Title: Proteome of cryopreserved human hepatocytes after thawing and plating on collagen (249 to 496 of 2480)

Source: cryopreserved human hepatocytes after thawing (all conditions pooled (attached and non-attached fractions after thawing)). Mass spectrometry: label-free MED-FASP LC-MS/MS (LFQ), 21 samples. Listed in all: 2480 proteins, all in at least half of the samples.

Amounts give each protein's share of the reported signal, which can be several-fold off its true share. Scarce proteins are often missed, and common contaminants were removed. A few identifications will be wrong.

249. HSPB1 – Heat shock protein beta-1 — 0.089%
250. GPD1 – Glycerol-3-phosphate dehydrogenase [NAD(+)], cytoplasmic — 0.089%
251. ACO1 – Cytoplasmic aconitate hydratase — 0.088%
252. LRPPRC – Leucine-rich PPR motif-containing protein, mitochondrial — 0.088%
253. SLC25A20 – Mitochondrial carnitine/acylcarnitine carrier protein — 0.087%
254. CYP2D6 – Cytochrome P450 2D6 — 0.087%, found in 20 of 21
255. CNDP2 – Cytosolic non-specific dipeptidase — 0.087%
256. RPS9 – Small ribosomal subunit protein uS4 — 0.087%
257. AASS – Alpha-aminoadipic semialdehyde synthase, mitochondrial — 0.087%
258. COX4I1 – Cytochrome c oxidase subunit 4 isoform 1, mitochondrial — 0.086%
259. ECI2 – Enoyl-CoA delta isomerase 2 — 0.086%
260. AKR7A3 – Aldo-keto reductase family 7 member A3 — 0.086%
261. SDHB – Succinate dehydrogenase [ubiquinone] iron-sulfur subunit, mitochondrial — 0.086%
262. CRYL1 – Lambda-crystallin homolog — 0.085%
263. APMAP – Adipocyte plasma membrane-associated protein — 0.085%
264. NDUFS1 – NADH-ubiquinone oxidoreductase 75 kDa subunit, mitochondrial — 0.085%
265. ACOT13 – Acyl-coenzyme A thioesterase 13 — 0.085%
266. DBI – Acyl-CoA-binding protein — 0.085%
267. C3 – Complement C3 — 0.085%
268. AK3 – GTP:AMP phosphotransferase AK3, mitochondrial — 0.085%
269. PSME1 – Proteasome activator complex subunit 1 — 0.083%
270. COX5A – Cytochrome c oxidase subunit 5A, mitochondrial — 0.083%
271. ATP5PB – ATP synthase peripheral stalk subunit b, mitochondrial — 0.083%
272. HNRNPM – Heterogeneous nuclear ribonucleoprotein M — 0.083%
273. RPLP0/RPLP0P6 – Large ribosomal subunit protein uL10 — 0.082%
274. REEP6 – Receptor expression-enhancing protein 6 — 0.082%
275. CYP2C9 – Cytochrome P450 2C9 — 0.082%
276. LAP3 – Cytosol aminopeptidase — 0.081%
277. DDT/DDTL – D-dopachrome decarboxylase — 0.081%
278. HGD – Homogentisate 1,2-dioxygenase — 0.081%
279. CLTC – Clathrin heavy chain 1 — 0.081%
280. ECI1 – Enoyl-CoA delta isomerase 1, mitochondrial — 0.081%
281. PRDX5 – Peroxiredoxin-5, mitochondrial — 0.08%
282. FTH1 – Ferritin heavy chain — 0.08%
283. PBLD – Phenazine biosynthesis-like domain-containing protein — 0.08%
284. UPB1 – Beta-ureidopropionase — 0.08%
285. ACAD11 – Acyl-CoA dehydrogenase family member 11 — 0.079%
286. GSTA2 – Glutathione S-transferase A2 — 0.079%
287. GCDH – Glutaryl-CoA dehydrogenase, mitochondrial — 0.078%
288. CYB5R3 – NADH-cytochrome b5 reductase 3 — 0.078%
289. SLC25A1 – Tricarboxylate transport protein, mitochondrial — 0.078%
290. PON3 – Serum paraoxonase/lactonase 3 — 0.077%
291. SCCPDH – Saccharopine dehydrogenase-like oxidoreductase — 0.076%
292. PGRMC1 – Membrane-associated progesterone receptor component 1 — 0.075%
293. HAAO – 3-hydroxyanthranilate 3,4-dioxygenase — 0.075%
294. PCCB – Propionyl-CoA carboxylase beta chain, mitochondrial — 0.075%
295. ATP5F1C – ATP synthase F(1) complex subunit gamma, mitochondrial — 0.075%
296. HIBADH – 3-hydroxyisobutyrate dehydrogenase, mitochondrial — 0.075%
297. HSPA1A – Heat shock 70 kDa protein 1A/1B — 0.074%
298. HYOU1 – Hypoxia up-regulated protein 1 — 0.074%
299. DHRS4/DHRS4L2 – Dehydrogenase/reductase SDR family member 4 — 0.074%
300. FTL – Ferritin light chain — 0.074%
301. HP – Haptoglobin — 0.073%
302. MDH1 – Malate dehydrogenase, cytoplasmic — 0.073%
303. SND1 – Staphylococcal nuclease domain-containing protein 1 — 0.073%
304. VCP – Transitional endoplasmic reticulum ATPase — 0.073%
305. PARK7 – Parkinson disease protein 7 — 0.073%
306. RPL4 – Large ribosomal subunit protein uL4 — 0.073%
307. ATP1A1 – Sodium/potassium-transporting ATPase subunit alpha-1 — 0.072%
308. ACSL5 – Long-chain-fatty-acid--CoA ligase 5 — 0.072%
309. DPYS – Dihydropyrimidinase — 0.071%
310. RPSA – Small ribosomal subunit protein uS2 — 0.071%
311. C4B – Complement C4-B — 0.071%
312. GALK1 – Galactokinase — 0.071%
313. GDI2 – Rab GDP dissociation inhibitor beta — 0.07%
314. ACOX1 – Peroxisomal acyl-coenzyme A oxidase 1 — 0.07%
315. H6PD – GDH/6PGL endoplasmic bifunctional protein — 0.069%
316. RPL7A – Large ribosomal subunit protein eL8 — 0.069%
317. PECR – Peroxisomal trans-2-enoyl-CoA reductase — 0.069%
318. DHRS1 – Dehydrogenase/reductase SDR family member 1 — 0.069%
319. CPT2 – Carnitine O-palmitoyltransferase 2, mitochondrial — 0.068%
320. PCCA – Propionyl-CoA carboxylase alpha chain, mitochondrial — 0.068%
321. SLC25A10 — 0.068%
322. ANXA4 – Annexin A4 — 0.067%
323. UGT2B10 – UDP-glucuronosyltransferase 2B10 — 0.066%
324. RPL18 – Large ribosomal subunit protein eL18 — 0.064%
325. AKR1C4 – Aldo-keto reductase family 1 member C4 — 0.063%
326. ABHD14B – Putative protein-lysine deacylase ABHD14B — 0.062%
327. PAH – Phenylalanine-4-hydroxylase — 0.062%
328. UBA1 – Ubiquitin-like modifier-activating enzyme 1 — 0.062%
329. HSD17B8 – (3R)-3-hydroxyacyl-CoA dehydrogenase — 0.062%
330. GYS2 – Glycogen [starch] synthase, liver — 0.062%
331. RPL7 – Large ribosomal subunit protein uL30 — 0.061%
332. EEF1G – Elongation factor 1-gamma — 0.061%
333. PSAP – Prosaposin — 0.06%
334. CRAT – Carnitine O-acetyltransferase — 0.06%
335. PRDX4 – Peroxiredoxin-4 — 0.059%
336. CYP8B1 – 7-alpha-hydroxycholest-4-en-3-one 12-alpha-hydroxylase — 0.059%
337. RPLP2 – Large ribosomal subunit protein P2 — 0.058%
338. RPS3 – Small ribosomal subunit protein uS3 — 0.058%
339. HAGH – Hydroxyacylglutathione hydrolase, mitochondrial — 0.058%
340. RTN4 – Reticulon-4 — 0.057%
341. COX5B – Cytochrome c oxidase subunit 5B, mitochondrial — 0.056%
342. LMAN1 – Protein ERGIC-53 — 0.056%
343. TKT – Transketolase — 0.056%
344. H1-0 – Histone H1.0 — 0.056%
345. ATP5PD – ATP synthase peripheral stalk subunit d, mitochondrial — 0.056%
346. CTNNA1 – Catenin alpha-1 — 0.055%
347. RPS2 – Small ribosomal subunit protein uS5 — 0.054%
348. RPL13 – Large ribosomal subunit protein eL13 — 0.054%
349. TXN – Thioredoxin — 0.054%
350. PCYOX1 – Prenylcysteine oxidase 1 — 0.053%
351. ACSM3 – Acyl-coenzyme A synthetase ACSM3, mitochondrial — 0.053%
352. STOM – Stomatin — 0.053%
353. ENTPD5 – Nucleoside diphosphate phosphatase ENTPD5 — 0.052%
354. DLD – Dihydrolipoyl dehydrogenase, mitochondrial — 0.052%
355. ABCD3 – ATP-binding cassette sub-family D member 3 — 0.052%
356. ACSM5 – Acyl-coenzyme A synthetase ACSM5, mitochondrial — 0.052%
357. RPL8 – Large ribosomal subunit protein uL2 — 0.052%
358. ATP2A2 – Sarcoplasmic/endoplasmic reticulum calcium ATPase 2 — 0.052%
359. AADAC – Arylacetamide deacetylase — 0.051%
360. RPS3A – Small ribosomal subunit protein eS1 — 0.051%
361. TMT1B – Thiol S-methyltransferase TMT1B — 0.051%
362. CTH – Cystathionine gamma-lyase — 0.051%
363. PSAT1 – Phosphoserine aminotransferase — 0.05%
364. PSME2 – Proteasome activator complex subunit 2 — 0.049%
365. IMMT – MICOS complex subunit MIC60 — 0.049%
366. CLYBL – Citramalyl-CoA lyase, mitochondrial — 0.049%
367. RACK1 – Small ribosomal subunit protein RACK1 — 0.049%
368. GBE1 – 1,4-alpha-glucan-branching enzyme — 0.049%
369. ERP29 – Endoplasmic reticulum resident protein 29 — 0.049%
370. PRDX2 – Peroxiredoxin-2 — 0.049%
371. ACAT2 – Acetyl-CoA acetyltransferase, cytosolic — 0.049%
372. RPL3 – Large ribosomal subunit protein uL3 — 0.048%
373. CALM2 – Calmodulin — 0.048%
374. ASPDH – Aspartate dehydrogenase domain-containing protein — 0.048%
375. UGT2B15 – UDP-glucuronosyltransferase 2B15 — 0.048%
376. NIT2 – Omega-amidase NIT2 — 0.047%
377. CBS – Cystathionine beta-synthase — 0.047%
378. LONP1 – Lon protease homolog, mitochondrial — 0.047%
379. TALDO1 – Transaldolase — 0.047%
380. ALAD – Delta-aminolevulinic acid dehydratase — 0.047%
381. MCCC2 – Methylcrotonoyl-CoA carboxylase beta chain, mitochondrial — 0.047%
382. SPRYD4 – SPRY domain-containing protein 4 — 0.047%
383. SLC25A11 – Mitochondrial 2-oxoglutarate/malate carrier protein — 0.047%
384. HSDL2 – Hydroxysteroid dehydrogenase-like protein 2 — 0.046%
385. TRAP1 – Heat shock protein 75 kDa, mitochondrial — 0.046%
386. HDLBP – Vigilin — 0.046%
387. DDOST – Dolichyl-diphosphooligosaccharide--protein glycosyltransferase 48 kDa subunit — 0.046%
388. QPRT – Nicotinate-nucleotide pyrophosphorylase [carboxylating] — 0.046%
389. SUOX – Sulfite oxidase, mitochondrial — 0.045%
390. NAPRT – Nicotinate phosphoribosyltransferase — 0.045%
391. LDHD – Probable D-lactate dehydrogenase, mitochondrial — 0.045%
392. HINT1 – Adenosine 5'-monophosphoramidase HINT1 — 0.044%
393. SEC14L2 – SEC14-like protein 2 — 0.044%
394. ECHDC3 – Enoyl-CoA hydratase domain-containing protein 3, mitochondrial — 0.044%, found in 19 of 21
395. PLS3 – Plastin-3 — 0.044%
396. NPM1 – Nucleophosmin — 0.044%
397. HNRNPK – Heterogeneous nuclear ribonucleoprotein K — 0.044%
398. STT3A – Dolichyl-diphosphooligosaccharide--protein glycosyltransferase subunit STT3A — 0.044%
399. ERLIN2 – Erlin-2 — 0.043%
400. MYO1B – Unconventional myosin-Ib — 0.043%
401. FAHD2A/FAHD2B – Oxaloacetate tautomerase FAHD2A, mitochondrial — 0.043%
402. RPS4X – Small ribosomal subunit protein eS4, X isoform — 0.043%
403. NNMT – Nicotinamide N-methyltransferase — 0.043%
404. PGAM1 – Phosphoglycerate mutase 1 — 0.043%
405. EIF4A1 – Eukaryotic initiation factor 4A-I — 0.043%
406. VDAC2 – Non-selective voltage-gated ion channel VDAC2 — 0.043%
407. RDX – Radixin — 0.043%
408. ACSS3 – Acyl-CoA synthetase short-chain family member 3, mitochondrial — 0.043%
409. RPL19 – Large ribosomal subunit protein eL19 — 0.042%
410. CPT1A – Carnitine O-palmitoyltransferase 1, liver isoform — 0.042%
411. DAD1 – Dolichyl-diphosphooligosaccharide--protein glycosyltransferase subunit DAD1 — 0.042%
412. PFKL – ATP-dependent 6-phosphofructokinase, liver type — 0.042%
413. EBP – 3-beta-hydroxysteroid-Delta(8),Delta(7)-isomerase — 0.042%
414. RPS8 – Small ribosomal subunit protein eS8 — 0.042%
415. UQCRFS1/UQCRFS1P1 – Cytochrome b-c1 complex subunit Rieske, mitochondrial — 0.041%
416. NME2 – Nucleoside diphosphate kinase B — 0.041%
417. SRPRA – Signal recognition particle receptor subunit alpha — 0.041%
418. BPHL – Serine hydrolase BPHL — 0.041%
419. RPS13 – Small ribosomal subunit protein uS15 — 0.041%
420. ACAD9 – Complex I assembly factor ACAD9, mitochondrial — 0.041%
421. ACTN1 – Alpha-actinin-1 — 0.041%
422. PRKDC – DNA-dependent protein kinase catalytic subunit — 0.041%
423. DECR2 – Peroxisomal 2,4-dienoyl-CoA reductase [(3E)-enoyl-CoA-producing] — 0.041%
424. ACSM2A – Acyl-coenzyme A synthetase ACSM2A, mitochondrial — 0.04%
425. TPP1 – Tripeptidyl-peptidase 1 — 0.04%
426. RPS11 – Small ribosomal subunit protein uS17 — 0.04%
427. RPL13A – Large ribosomal subunit protein uL13 — 0.04%
428. HNRNPU – Heterogeneous nuclear ribonucleoprotein U — 0.04%
429. LSS – Lanosterol synthase — 0.039%
430. NDUFA9 – NADH dehydrogenase [ubiquinone] 1 alpha subcomplex subunit 9, mitochondrial — 0.039%
431. HINT2 – Adenosine 5'-monophosphoramidase HINT2 — 0.039%
432. KMO – Kynurenine 3-monooxygenase — 0.039%
433. SERPINA1 – Alpha-1-antitrypsin — 0.039%
434. DLST – Dihydrolipoyllysine-residue succinyltransferase component of 2-oxoglutarate dehydrogenase complex, mitochondrial — 0.039%
435. DBT – Lipoamide acyltransferase component of branched-chain alpha-keto acid dehydrogenase complex, mitochondrial — 0.039%
436. MOV10 – Helicase MOV-10 — 0.039%
437. MOGS – Mannosyl-oligosaccharide glucosidase — 0.038%
438. TXNDC5 – Thioredoxin domain-containing protein 5 — 0.038%
439. DSP – Desmoplakin — 0.038%
440. RPS19 – Small ribosomal subunit protein eS19 — 0.038%
441. RAB14 – Ras-related protein Rab-14 — 0.038%
442. SLC2A2 – Solute carrier family 2, facilitated glucose transporter member 2 — 0.038%
443. PCBP1 – Poly(rC)-binding protein 1 — 0.037%
444. SQOR – Sulfide:quinone oxidoreductase, mitochondrial — 0.037%
445. PDIA5 – Protein disulfide-isomerase A5 — 0.037%
446. YWHAG – 14-3-3 protein gamma — 0.037%
447. ANPEP – Aminopeptidase N — 0.037%
448. RPS18 – Small ribosomal subunit protein uS13 — 0.037%
449. RPL6 – Large ribosomal subunit protein eL6 — 0.037%
450. DHTKD1 – 2-oxoadipate dehydrogenase complex component E1 — 0.037%
451. ISOC1 – Isochorismatase domain-containing protein 1 — 0.037%
452. PPA2 – Inorganic pyrophosphatase 2, mitochondrial — 0.037%
453. APOE – Apolipoprotein E — 0.036%
454. RPS16 – Small ribosomal subunit protein uS9 — 0.036%
455. RPL15 – Large ribosomal subunit protein eL15 — 0.036%
456. PXMP2 – Peroxisomal membrane protein 2 — 0.036%
457. RPL23A – Large ribosomal subunit protein uL23 — 0.036%
458. RPS6 – Small ribosomal subunit protein eS6 — 0.036%
459. HDHD3 – Haloacid dehalogenase-like hydrolase domain-containing protein 3 — 0.035%, found in 20 of 21
460. GSTZ1 – Maleylacetoacetate isomerase — 0.035%
461. SPTBN2 – Spectrin beta chain, non-erythrocytic 2 — 0.035%
462. TLN1 – Talin-1 — 0.035%
463. RPL5 – Large ribosomal subunit protein uL18 — 0.035%
464. RAB1A – Ras-related protein Rab-1A — 0.035%
465. C11orf54 – Ester hydrolase C11orf54 — 0.035%
466. LMAN2 – Vesicular integral-membrane protein VIP36 — 0.035%
467. HOGA1 – 4-hydroxy-2-oxoglutarate aldolase, mitochondrial — 0.035%
468. BCKDHA – 2-oxoisovalerate dehydrogenase subunit alpha, mitochondrial — 0.035%
469. RPL10A – Large ribosomal subunit protein uL1 — 0.035%
470. ESD – S-formylglutathione hydrolase — 0.035%
471. RPS20 – Small ribosomal subunit protein uS10 — 0.035%
472. ANXA5 – Annexin A5 — 0.034%
473. PSMA7 – Proteasome subunit alpha type-7 — 0.034%
474. CTNNB1 – Catenin beta-1 — 0.034%
475. RPS14 – Small ribosomal subunit protein uS11 — 0.034%
476. BHMT2 – S-methylmethionine--homocysteine S-methyltransferase BHMT2 — 0.034%
477. PABPC1/PABPC3 – Polyadenylate-binding protein 1 — 0.034%
478. RPS25 – Small ribosomal subunit protein eS25 — 0.034%
479. MCCC1 – Methylcrotonoyl-CoA carboxylase subunit alpha, mitochondrial — 0.034%
480. COX7A2 – Cytochrome c oxidase subunit 7A2, mitochondrial — 0.034%
481. RPS5 – Small ribosomal subunit protein uS7 — 0.034%
482. DDAH1 – N(G),N(G)-dimethylarginine dimethylaminohydrolase 1 — 0.034%
483. COX6C – Cytochrome c oxidase subunit 6C — 0.034%
484. NCL – Nucleolin — 0.033%
485. MMAB – Corrinoid adenosyltransferase MMAB — 0.033%
486. HSD17B11 – Estradiol 17-beta-dehydrogenase 11 — 0.033%
487. SEC31A – Protein transport protein Sec31A — 0.033%
488. CTSB – Cathepsin B — 0.033%
489. CS – Citrate synthase, mitochondrial — 0.033%
490. TPM3 – Tropomyosin alpha-3 chain — 0.032%
491. SLC25A15 – Mitochondrial ornithine transporter 1 — 0.032%
492. UGGT1 – UDP-glucose:glycoprotein glucosyltransferase 1 — 0.032%
493. GNMT – Glycine N-methyltransferase — 0.032%
494. PRKAR2A – cAMP-dependent protein kinase type II-alpha regulatory subunit — 0.032%
495. SPR – Sepiapterin reductase — 0.032%
496. CYP4F2 – Cytochrome P450 4F2 — 0.032%